Sus scrofa MAP6 (Microtubule associated protein 6) [F1SUM1]

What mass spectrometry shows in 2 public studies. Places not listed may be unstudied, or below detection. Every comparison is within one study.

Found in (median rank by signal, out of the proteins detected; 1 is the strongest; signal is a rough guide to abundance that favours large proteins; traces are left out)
cerebral cortex — no. 140 of 4600 (1 study)
caudate nucleus — no. 190 of 5100 (1 study)
pituitary gland — no. 3700 of 6400 (1 study)